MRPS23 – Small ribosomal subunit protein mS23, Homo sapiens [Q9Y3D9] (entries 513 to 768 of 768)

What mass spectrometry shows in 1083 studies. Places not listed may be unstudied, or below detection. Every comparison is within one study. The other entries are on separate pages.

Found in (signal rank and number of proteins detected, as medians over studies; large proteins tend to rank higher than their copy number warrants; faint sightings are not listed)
- HFFF-TERT fibroblasts (Homo sapiens with Human betaherpesvirus 5): rank 3000 of 7000 (2 studies, 2200 to 3800)
- liver: rank 2500 of 5000 (12 studies, middle half 2000 to 3000)
- chronic lymphocytic leukemia cells: rank 2300 of 4000 (2 studies, 1800 to 2800)
- prefrontal cortex: rank 3300 of 8500 (1 study)
- hepatocyte spheroids: rank 2000 of 3100 (1 study)
- substantia nigra: rank 2600 of 5200 (1 study)
- BxPC-3 cells: rank 2100 of 3400 (2 studies)
- lung: rank 3100 of 7300 (4 studies, 2100 to 5300)
- brainstem organoids: rank 2000 of 3000 (1 study)
- iPSC-derived astrocytes (Homo sapiens with JC polyomavirus): rank 3200 of 7600 (1 study)
- PeTa cells: rank 2200 of 3700 (1 study)
- ARPE-19 cells: rank 3000 of 6600 (2 studies, 2300 to 3600)
- glioblastoma cells: rank 2900 of 6400 (5 studies, 1300 to 3500)
- 2102Ep cells: rank 2100 of 3200 (1 study)
- Purkinje cells: rank 2100 of 3400 (1 study)
- JeKo-1 cells: rank 2700 of 5500 (1 study)
- THP-1 macrophages: rank 2700 of 5500 (5 studies, 1800 to 3300)
- OCI-Ly1 cells: rank 3300 of 7900 (1 study)
- Ishikawa cells: rank 3000 of 6800 (1 study)
- IMR-90 cells: rank 3200 of 7500 (1 study)
- kidney organoids: rank 2300 of 3800 (2 studies, 2200 to 2400)
- synovial fibroblasts: rank 2900 of 6000 (1 study)
- urothelial cells: rank 3200 of 7500 (1 study)
- Panc 10.05 cells: rank 2800 of 5500 (1 study)
- THP-1 macrophages (Homo sapiens with Vaccinia virus): rank 3200 of 7200 (1 study)
- embryoid bodies: rank 3200 of 7200 (1 study)
- LGG275 astrocytoma cells: rank 2700 of 5300 (1 study)
- N/TERT keratinocytes: rank 2600 of 4700 (1 study)
- colon: rank 2500 of 4600 (4 studies, 1700 to 2800)
- lung microvascular endothelial cells: rank 2500 of 4600 (1 study)
- urothelial cells (Homo sapiens with BK polyomavirus): rank 3300 of 7500 (1 study)
- activated CD4+ T cells: rank 2200 of 3400 (1 study)
- DKFZ-BT66 cells: rank 2900 of 5700 (1 study)
- urothelial tumor cells: rank 2300 of 3700 (1 study)
- hTERT RPE-1 cells: rank 3300 of 7800 (2 studies, 3100 to 3600)
- skull: rank 2700 of 5100 (1 study)
- aortic smooth muscle cells: rank 2700 of 5300 (1 study)
- intracellular in epithelial cells (Pseudomonas aeruginosa with Homo sapiens): rank 2500 of 4200 (1 study)
- AsPC-1 cells: rank 2400 of 4000 (3 studies, 1600 to 2800)
- MKL-1 cells (Homo sapiens with Merkel cell polyomavirus): rank 2400 of 3900 (1 study)
- monocytes: rank 2400 of 3900 (1 study)
- BJ-5ta cells: rank 3100 of 6400 (1 study)
- neuroblastoma cells: rank 2400 of 3800 (1 study)
- fibroblasts (Homo sapiens with human cytomegalovirus): rank 3100 of 6600 (1 study)
- A549-hACE2 cells (Homo sapiens with Severe acute respiratory syndrome coronavirus 2): rank 3200 of 6700 (1 study)
- OVCAR-8 cells: rank 3100 of 6300 (2 studies, 2800 to 3400)
- LM3 cells: rank 2800 of 5300 (1 study)
- OKF6/TERT1 cells: rank 2500 of 4100 (1 study)
- RPTEC/TERT1 cells: rank 2300 of 3300 (2 studies, 1800 to 2700)
- A549-hACE2 cells: rank 3200 of 6700 (1 study)
- ovarian clear cell carcinoma cells: rank 3100 of 6100 (1 study)
- iPSC-derived retinal pigment epithelium: rank 3400 of 7600 (1 study)
- CD4+CCR6+ T cells: rank 2800 of 5000 (1 study)
- cerebral cortex: rank 3100 of 6100 (2 studies, 2400 to 3800)
- liver metastasis: rank 3300 of 7000 (1 study)
- cardiac fibroblasts: rank 2500 of 3900 (1 study)
- K029A cells: rank 3200 of 6600 (1 study)
- naive T cells: rank 2900 of 5400 (1 study)
- bone marrow stromal stem cells: rank 2400 of 3700 (1 study)
- cortical organoids: rank 2800 of 4900 (3 studies, 2700 to 3000)
- induced regulatory T cells: rank 2400 of 3500 (1 study)
- granulosa cells: rank 2700 of 4600 (3 studies, 2000 to 3300)
- craniopharyngioma: rank 2900 of 5300 (1 study)
- cervical squamous cell carcinoma cells: rank 3200 of 6300 (1 study)
- pancreatic stroma: rank 3000 of 5300 (1 study)
- renal proximal tubular epithelial cells: rank 3500 of 7500 (1 study)
- renal proximal tubular epithelial cells (Homo sapiens with BK polyomavirus): rank 3600 of 7500 (1 study)
- pancreatic tumor: rank 3700 of 8200 (2 studies, 3000 to 4500)
- honeycomb cyst airway: rank 2500 of 3500 (1 study)
- COR-L24 cells: rank 3800 of 8500 (1 study)
- TEX cells: rank 3400 of 6800 (1 study)
- peripheral blood mononuclear cells: rank 3300 of 6100 (4 studies, 1800 to 3900)
- ovarian carcinoma: rank 2800 of 4400 (1 study)
- thoracic aorta: rank 3500 of 6800 (1 study)
- dental pulp stem cells: rank 2900 of 4400 (1 study)
- vertebra bone marrow: rank 3200 of 5400 (1 study)
- skin-derived mast cells: rank 2800 of 4100 (1 study)
- Ewing sarcoma cells: rank 3800 of 7300 (1 study)
- 2-cell embryo: rank 3500 of 6100 (1 study)
- pancreatic neuroendocrine neoplasm: rank 3700 of 7000 (1 study)
- skin: rank 3200 of 5000 (2 studies, 2700 to 3700)
- white matter: rank 3700 of 6900 (1 study)
- tumor: rank 3600 of 6200 (1 study)
- D283 Med cells: rank 4400 of 9600 (1 study)
- pelvis bone marrow: rank 3300 of 5500 (1 study)
- memory T cells: rank 3400 of 5500 (1 study)
- brain organoids (Homo sapiens with Oropouche virus): rank 3300 of 5200 (1 study)
- liver spheroids: rank 3500 of 5900 (1 study)
- CA1 region of hippocampus: rank 3400 of 5300 (1 study)
- HCCLM3 cells: rank 3500 of 5800 (1 study)
- HFFF2 cells (Homo sapiens with Human betaherpesvirus 5): rank 3900 of 6800 (1 study)
- choroid plexus organoids: rank 3800 of 6300 (1 study)
- MRC-5 cells (Homo sapiens with Simian adenovirus Y25 with Severe acute respiratory syndrome coronavirus 2): rank 3700 of 5900 (1 study)
- MRC-5 cells: rank 3700 of 5900 (1 study)
- foreskin fibroblasts: rank 4100 of 7200 (1 study)
- hippocampus: rank 3400 of 5000 (2 studies, 3200 to 3600)
- perirhinal cortex: rank 3400 of 4900 (1 study)
- head and neck squamous cell carcinoma tumor: rank 4600 of 9200 (1 study)
- intestinal epithelial cell monolayers: rank 3600 of 5500 (1 study)
- synovial membrane: rank 4100 of 7000 (1 study)
- metastatic pancreatic ductal adenocarcinoma tumor: rank 4100 of 7000 (1 study)
- KBM-7 cells: rank 4300 of 7500 (1 study)
- LM2 cells: rank 4400 of 7400 (1 study)
- mesangial cells: rank 4200 of 6800 (1 study)
- fibroblasts (Homo sapiens with Murine respirovirus): rank 4400 of 7300 (1 study)
- hippocampal graft (Homo sapiens with Mus musculus): rank 4500 of 7600 (1 study)
- cultured breast cell line: rank 4400 of 6900 (1 study)
- HFFF-TERT fibroblasts (Homo sapiens with human cytomegalovirus): rank 4000 of 5800 (1 study)
- HFFF2 cells: rank 4500 of 6700 (1 study)
- articular chondrocytes: rank 5000 of 7200 (1 study)

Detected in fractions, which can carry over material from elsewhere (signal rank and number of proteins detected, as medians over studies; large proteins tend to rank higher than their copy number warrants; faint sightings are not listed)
- K562 cells, mitochondria soluble fraction: rank 80 of 2200 (1 study)
- HEK293T cells, mitoribosomes: rank 48 of 580 (1 study)
- U2OS cells, mitochondrial membranes: rank 180 of 3600 (1 study)
- K562 cells, mitochondria: rank 170 of 3100 (1 study)
- HEK293T cells, mitochondria: rank 180 of 2800 (3 studies, 160 to 260)
- U2OS cells, mitochondria-enriched membranes: rank 340 of 3900 (1 study)
- HEK293 cells, mitochondria: rank 330 of 3100 (6 studies, 190 to 500)
- mammary epithelial cells, ribosomes: rank 190 of 880 (1 study)
- HCT116 cells, nucleus: rank 630 of 4700 (1 study)
- induced pluripotent stem cells, mitochondria-enriched membranes: rank 540 of 3300 (1 study)
- HAP1 cells, mitochondria: rank 490 of 2700 (1 study)
- SH-SY5Y cells, mitochondria: rank 520 of 3000 (1 study)
- HCT116 cells, mitochondria: rank 420 of 1900 (2 studies, 150 to 690)
- HEK293 cells, nucleoplasm: rank 630 of 3700 (2 studies, 590 to 680)
- K562 cells, mitochondria insoluble fraction: rank 600 of 2700 (1 study)
- BLaER1 cells, chromatin: rank 820 of 4800 (1 study)
- MCF7 cells, membrane and organelle fraction: rank 510 of 1800 (1 study)
- U2OS cells, microtubule-enriched residue: rank 650 of 2800 (1 study)
- HEK293 cells, polysome fractions 9-10: rank 650 of 2900 (1 study)
- U2OS cells, mitochondria: rank 610 of 2100 (1 study)
- HEK293F cells, microsomes: rank 870 of 3500 (1 study)
- glioblastoma cells, mitochondria-associated membranes: rank 1300 of 7500 (1 study)
- NLF cells, plasma membrane: rank 1000 of 4300 (1 study)
- SK-N-AS cells, plasma membrane: rank 1100 of 4400 (1 study)
- engineered vascular tissue, soluble extract: rank 1500 of 8100 (1 study)
- NB-EBC1 cells, plasma membrane: rank 1200 of 5000 (1 study)
- HEK293F cells, nucleus: rank 1200 of 5100 (1 study)
- iPSC-derived cardiac fibroblast matrix, decellularized extracellular matrix: rank 1400 of 5700 (1 study)
- HEK293 cells, chromatin: rank 1200 of 4500 (1 study)
- HEK293 cells, soluble fraction: rank 1300 of 4300 (1 study)
- HEK293F cells, cytoplasm: rank 1500 of 5700 (1 study)
- NGP cells, plasma membrane: rank 1500 of 5500 (1 study)
- engineered vascular tissue, ECM-enriched extract (guanidine): rank 2200 of 7800 (1 study)

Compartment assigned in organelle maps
- mitochondrion: U2OS cells, Flp-In 293 cells, MRC-5 cells, fibroblasts, HFFF2 cells, HEK293 cells, THP-1 cells, iNeurons, iPSC-CMs, CFBE41o- cells, A549 cells

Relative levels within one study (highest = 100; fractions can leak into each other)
- induced pluripotent stem cells 100, embryoid bodies 80, foreskin fibroblasts 55
- EBV B lymphoblastoid cells cell surface 100, RS4;11 cells cell surface 55, SEM cells cell surface 53, REH cells cell surface 45, down to TOM-1 cells cell surface 20
- HL-60 cells 100, SD-1 cells 72, ME-1 cells 64, SIG-M5 cells 61, down to UT-7 cells 35
- KYSE-270 cells 100, SU.86.86 cells 97, TT cells 57, COR-L24 cells 28
- BLM cells 100, MCF7 cells 100, SK-MEL-2 cells 86, K562 cells 77, down to LPS141 cells 47
- MIA PaCa-2 cells 100, HPAC cells 46, PANC-1 cells 46, SW1990 cells 37, down to Panc 10.05 cells 26
- MCF10A cells 100, MDA-MB-231 cells 35, BT-549 cells 33
- fractions of HEK293T cells: whole 100, REEP5-positive ER membrane vesicles 57, microsomes 43
- fractions of HEK293T cells: whole 100, SEC61b-positive ER membrane vesicles 73, microsomes 36
- fractions of MDA-MB-231 cells: motile vesicles 100, blebbisomes 69, large extracellular vesicles 17, small extracellular vesicles 3

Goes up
- HIV-1 and SARS-CoV-2 co-infection vs mock — primary human brain astrocytes cultured from healthy cortical tissue — 1.3-fold (n=3)
- EBV infection (2 days) vs uninfected — primary B cells isolated from human peripheral blood and cultured — 1.5-fold (n=3)
- EBV infection (4 days) vs uninfected — primary B cells isolated from human peripheral blood and cultured — 1.9-fold (n=3)
- EBV infection (7 days) vs uninfected — primary B cells isolated from human peripheral blood and cultured — 1.8-fold (n=3)
- EBV infection (14 days) vs uninfected — primary B cells isolated from human peripheral blood and cultured — 1.7-fold (n=3)
- EBV infection (28 days) vs uninfected — primary B cells isolated from human peripheral blood and cultured — 1.8-fold (n=3)
- adipogenic differentiation (14 days) vs undifferentiated — human bone marrow-derived mesenchymal stromal cells expanded in culture — 2.2-fold (n=5)
- triple-negative breast tumor vs matched adjacent non-tumor tissue — surgically resected breast tissue from patients with triple-negative breast cancer — 1.6-fold (n=9)
- 96 h after BCR stimulation vs before stimulation — primary chronic lymphocytic leukemia B cells from peripheral blood of patients, cultured ex vivo — 1.8-fold (n=6)
- conversion into adipocyte-like cells vs non-converted fibroblasts — normal human dermal fibroblasts cultured in vitro — 1.8-fold (n=6)
- rosiglitazone vs solvent control — adipocytes differentiated in culture from stromal vascular fraction cells of human subcutaneous adipose tissue — 2.4-fold (n=7)
- MFN2-FLAG re-expression vs MFN2 knockout — human HEK293 cells — 1.5-fold (n=5)
- HCMV infection (72 h) vs mock, in wild-type cells — human HFF-1 foreskin fibroblasts — 1.5-fold (n=4)
- narciclasine (24 h) vs DMSO — human HMC3 microglial cells — 1.6-fold (n=3)
- Torin2 (24 h) vs DMSO — human HMC3 microglial cells — 1.6-fold (n=3)
- day 60 vs day 5 of maturation, cTnC D65A mutant — human iPSC-derived cardiomyocytes — 3.2-fold (n=3)
- day 13 of differentiation vs day 0 iPSCs — human Ff-I01 iPSCs differentiated into hepatocyte-like cells in 2D culture — 1.5-fold (n=3)
- day 17 of differentiation vs day 0 iPSCs — human Ff-I01 iPSCs differentiated into hepatocyte-like cells in 2D culture — 2.2-fold (n=2)
- hepatocellular carcinoma tumor vs adjacent non-tumor tissue — liver tissue from patients with hepatocellular carcinoma — 2.7-fold (n=124)
- lymphocyte-rich hepatocellular carcinoma vs adjacent normal tissue — formalin-fixed paraffin-embedded liver tissue from patients with hepatocellular carcinoma — 1.5-fold (n=13)
- hepatocellular carcinoma tumor vs adjacent non-tumorous liver — immune cell-depleted cell pellets (tumor, hepatocyte and stromal cells) from liver tissue of patients with hepatocellular carcinoma — 1.8-fold (n=29)
- formalin-fixed paraffin-embedded vs fresh frozen preservation — WHO grade I meningioma tumour tissue from patients — 1.7-fold (n=8)
- E14 (1 µM, 18 h) vs DMSO — human MM.1S multiple myeloma cells — 2-fold (n=4)
- 500 nM brequinar (7 days) vs DMSO — human PaTu-8902 pancreatic cancer cells — 1.3-fold (n=3)

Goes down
- PeS-9 (4 µM, 48 h) vs DMSO vehicle — human 22Rv1 prostate cancer cells — 2-fold (n=3)
- LPS (24 h) vs untreated — differentiated polarized monolayers of human ARPE-19 cells — 1.8-fold (n=3)
- osteogenic induction for 14 days vs growth medium (day 0), mock control cells — human ASC/TERT1 adipose-derived mesenchymal stem cells carrying an empty vector — 1.8-fold (n=3)
- BT-549 triple-negative breast cancer cells vs non-tumorigenic MCF-10A cells — human BT-549 breast cancer cells vs human MCF-10A breast epithelial cells — 3-fold (n=9)
- SARS-CoV-2 infection (24 h) vs mock — human Calu-3 cells — 1.3-fold (n=3)
- IMT1 (48 h) vs untreated — cultured human cancer cells — 3-fold (n=5)
- IMT1 (96 h) vs untreated — cultured human cancer cells — 3.8-fold (n=5)
- hESC-macrophage engraftment vs no macrophages, day 3 — engineered cardiac microtissues from human embryonic stem cell-derived cardiomyocytes and fibroblasts — 1.6-fold (n=7)
- day 25 vs day 0 of differentiation — human cerebral organoids derived from stem cells — 1.6-fold (n=4)
- day 43 vs day 0 of differentiation — human cerebral organoids derived from stem cells — 1.8-fold (n=4)
- day 70 vs day 0 of differentiation — human cerebral organoids derived from stem cells — 2.1-fold (n=4)
- day 120 vs day 0 of differentiation — human cerebral organoids derived from stem cells — 2.1-fold (n=4)
- covalent PIN1 inhibitor CL41 vs DMSO — cultured human cells — 1.4-fold (n=2)
- GC7 vs untreated — human DU145 prostate cancer cells — 4.9-fold (n=3)
- embryoid body differentiation vs undifferentiated stem cells — embryoid bodies differentiated from human H9 embryonic stem cells vs human H9 embryonic stem cells — 1.4-fold (n=3)
- embryoid body differentiation vs undifferentiated stem cells — embryoid bodies differentiated from human HS980 embryonic stem cells vs human HS980 embryonic stem cells — 1.5-fold (n=3)
- ATP5MG-tFT expression vs no fusion protein — human HEK293 Flp-In T-REx cells — 1.6-fold (n=4)
- MFN2 knockout vs wild type — human HEK293 cells — 1.7-fold (n=5)
- COX6B1 knockout vs wild type — human HEK293 cells — 2.5-fold (n=3)
- ATP5F1B knockout vs wild type — human HEK293 cells — 2.5-fold (n=3)
- doxycycline-induced SPG7 E409Q vs uninduced (DMSO) — human HEK cells with inducible His-tagged SPG7 — 2-fold (n=5)
- chronic heat stress 39 °C for 4 days vs 37 °C, Hsp90α knockout — human HEK293T cells — 1.6-fold (n=3)
- chronic heat stress 39 °C for 4 days vs 37 °C, Hsp90β knockout — human HEK293T cells — 1.6-fold (n=3)
- HK83 Δtle5 Δglh vs wild-type HK83, both with A. actinomycetemcomitans JP2 — immortalized human gingival keratinocyte HGEK-16 cells — 1.8-fold (n=6)
- elesclomol with CuCl2 vs vehicle (DMSO) — human HT-1080 fibrosarcoma cells — 1.5-fold (n=3)
- 25 µM mitragynine (24 h) vs DMSO vehicle — human HT-29 colorectal adenocarcinoma cells — 1.5-fold (n=5)
- 50 µM mitragynine (24 h) vs DMSO vehicle — human HT-29 colorectal adenocarcinoma cells — 1.6-fold (n=5)
- day 7 vs day 0 of differentiation — human imBMEP-A immortalized bone marrow erythroid progenitor cells — 5.1-fold (n=8)
- hydrogen peroxide (2 h, lysed 24 h later) vs untreated — proliferative early-passage human IMR90 lung fibroblasts — 3.1-fold (n=3)
- Ngn2-induced neurons (18 days) vs hiPSCs — human hiPSC-derived Ngn2-induced neurons vs human hiPSCs — 2.9-fold (n=2)
- day 2 vs day 0 of neuronal differentiation — H9 human embryonic stem cells differentiating into induced neurons by NGN2 induction — 1.4-fold (n=2)
- day 4 vs day 0 of neuronal differentiation — H9 human embryonic stem cells differentiating into induced neurons by NGN2 induction — 1.5-fold (n=2)
- day 6 vs day 0 of neuronal differentiation — H9 human embryonic stem cells differentiating into induced neurons by NGN2 induction — 1.8-fold (n=2)
- day 8 vs day 0 of neuronal differentiation — H9 human embryonic stem cells differentiating into induced neurons by NGN2 induction — 1.7-fold (n=2); this study has 2 more such comparisons
- 9 days of differentiation vs undifferentiated iPSCs — human iPSC-derived NGN2-induced glial-free excitatory neurons (igNeurons) differentiated from iPSCs — 2-fold (n=3)
- day 40 neurons vs undifferentiated iPSCs — human iPSC-derived NGN2-induced glial-free excitatory neurons (igNeurons) differentiated from iPSCs — 1.6-fold (n=3)
- apical-out suspension culture vs Matrigel culture, both in differentiation medium for 6 days — human jejunal enteroids derived from adult stem cells — 2.5-fold (n=4)
- heat shock (0 h recovery) vs mock shock — NP-40-soluble proteins of human K562 cells — 1.7-fold (n=3)
- heat shock (1 h recovery) vs mock shock — NP-40-soluble proteins of human K562 cells — 1.4-fold (n=3)
- heat shock (2 h recovery) vs mock shock — NP-40-soluble proteins of human K562 cells — 1.3-fold (n=3)
- heat shock (3 h recovery) vs mock shock — NP-40-soluble proteins of human K562 cells — 1.6-fold (n=3)
- day 15 of differentiation vs day 0, wild type — human LUHMES cells differentiated towards neurons in culture — 2.1-fold (n=3)
- TGF-β1 (10 days) vs untreated — human MCF10A cells — 1.4-fold (n=2)
- long-term estrogen-deprived (LTED) vs parental, both serum-starved and unstimulated — human MCF7 breast cancer cells — 1.6-fold (n=3)
- long-term estrogen-deprived (LTED) cells in their own estrogen-free medium vs parental cells in normal medium — human MCF7 breast cancer cells — 1.5-fold (n=3)
- long-term estrogen deprivation vs parental regular medium — human MCF7 breast cancer cells — 1.6-fold (n=3)
- cisplatin-resistant vs cisplatin-sensitive — human MDA-MB-231 triple-negative breast cancer cells — 1.5-fold (n=3)
- TR-57 (150 nM, 48 h) vs DMSO vehicle — human MDA-MB-231 triple-negative breast cancer cells — 5-fold (n=11)
- MDA-MB-231 triple-negative breast cancer cells vs non-tumorigenic MCF-10A cells — human MDA-MB-231 breast cancer cells vs human MCF-10A breast epithelial cells — 2.8-fold (n=9)
- 100 nM crenolanib vs DMSO control — human MOLM-14 acute myeloid leukemia cells — 1.4-fold (n=3)
- day 3 vs day 0 of neuronal induction, 2D culture — human ReNcell neural stem cells differentiated into neurons — 1.5-fold (n=2)
- day 8 vs day 0 of neuronal induction, 2D culture — human ReNcell neural stem cells differentiated into neurons — 1.8-fold (n=2)
- day 18 vs day 0 of neuronal induction, 2D culture — human ReNcell neural stem cells differentiated into neurons — 1.5-fold (n=2)
- day 3 vs day 0 of neuronal induction, 3D culture — human ReNcell neural stem cells differentiated into neurons — 1.3-fold (n=2); this study has 2 more such comparisons
- CTCF degradation by IAA (48 h) vs untreated — human SEM B-cell acute lymphoblastic leukemia cells carrying an auxin-inducible degron on CTCF — 1.5-fold (n=3)
- 10 µM TBBPA vs DMSO (8 days) — in vitro differentiated human SGBS adipocytes — 1.7-fold (n=4)
- retinoic acid (7 days) vs vehicle — human SH-SY5Y neuroblastoma cells — 1.5-fold (n=3)
- 4 days vs 0 min of differentiation — human pluripotent stem cells differentiating into cerebral organoids — 1.3-fold (n=4)
- MZ1-resistant vs parental — human SUM159 breast cancer cells — 1.8-fold (n=4)
- DON vs untreated — human U1 promonocytic cells latently infected with HIV-1 — 1.5-fold (n=3)
- DON plus prostratin vs untreated — human U1 promonocytic cells latently infected with HIV-1 — 1.5-fold (n=3)
- reconditioning with whole blood vs decellularized — tissue-engineered human veins — 1.8-fold (n=15)

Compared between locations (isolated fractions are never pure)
- immune-enriched vs tumor-enriched cellular neighborhood — archival FFPE triple-negative breast cancer tissue, laser-microdissected cellular neighborhoods — 2-fold lower (n=4)
- membrane/organelle fraction vs cytosol, resting cells — Homo sapiens CD4+ T cells — 3.6-fold higher (n=3)
- cultured fibroblasts vs cultured keratinocytes — Homo sapiens — 2.1-fold lower (n=5)
- fibroblasts vs iPSCs — Homo sapiens — 1.8-fold lower (n=3)
- foreskin fibroblasts vs H9 embryonic stem cells — Homo sapiens — 1.4-fold lower (n=3)
- foreskin fibroblasts vs HS980 embryonic stem cells — Homo sapiens — 1.5-fold lower (n=3)
- nuclear vs cytoplasmic fraction, mock-infected — Homo sapiens foreskin fibroblasts — 4.1-fold lower (n=3)
- HCT116 vs HCT15 cells, both with BSA vehicle — Homo sapiens — 1.6-fold higher (n=6)
- microsomes vs cell lysate — human HEK293T cells expressing cleavable epitope-tagged REEP5 — 2.6-fold lower (n=3)
- microsomes vs cell lysate — human HEK293T cells expressing cleavable epitope-tagged SEC61b — 2.6-fold lower (n=3)
- HLE cells vs PH5CH hepatocytes — Homo sapiens — 1.5-fold lower (n=3)
- MoVes vs small EVs — extracellular vesicles from human MDA-MB-231 breast cancer cells — 31-fold higher (n=3)
- nucleus vs whole cell input — human neural stem cells — 1.6-fold lower (n=4)
- nucleus vs cytosol — human neural stem cells — 1.7-fold lower (n=4)
- PC3 vs 22RV1 cells, both vehicle controls in full medium — Homo sapiens — 1.8-fold lower (n=2)

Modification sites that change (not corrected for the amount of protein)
- K26 acetylation (Q9Y3D9): MS-275 (3 µM, 24 h) vs untreated — human HAP1 cells — 1.3-fold higher (n=3)